At3g52470, (thale cress) hypothetical protein in Arabidopsis thaliana

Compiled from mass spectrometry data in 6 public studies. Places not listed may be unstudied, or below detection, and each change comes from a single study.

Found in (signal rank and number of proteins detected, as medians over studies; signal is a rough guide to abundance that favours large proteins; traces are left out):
  cell suspension culture | rank 2400 of 4800 (1 study)

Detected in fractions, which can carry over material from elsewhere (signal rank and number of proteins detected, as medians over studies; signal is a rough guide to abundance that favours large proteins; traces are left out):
  leaf, cell wall | rank 220 of 2300 (1 study)
  cultured cells, clathrin-coated vesicles | rank 440 of 3400 (1 study)
  root, plasma membrane | rank 1200 of 4800 (1 study)

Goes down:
  carbon starvation vs control with carbon, in Arabidopsis thaliana Col-0 plants: 1.7-fold (n=4)
  carbon starvation vs control with carbon, in atg5 knockout, in Arabidopsis thaliana plants: 2.8-fold (n=4)
  carbon starvation vs control with carbon, in atg8 nine-gene mutant, in Arabidopsis thaliana plants: 5.9-fold (n=4)

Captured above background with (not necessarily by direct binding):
  TurboID-ROP6 pull-down vs TurboID-YFP alone, both mock-treated, in streptavidin pull-downs from 7-day-old Arabidopsis thaliana seedlings expressing TurboID-Venus-ROP6 vs streptavidin pull-downs from 7-day-old Arabidopsis thaliana seedlings expressing TurboID-YFP: quantified only in ROP6 mock (n=3)
  TurboID-ROP6 pull-down vs TurboID-YFP alone, both IAA-treated, in streptavidin pull-downs from 7-day-old Arabidopsis thaliana seedlings expressing TurboID-Venus-ROP6 vs streptavidin pull-downs from 7-day-old Arabidopsis thaliana seedlings expressing TurboID-YFP: 4.6-fold (n=3)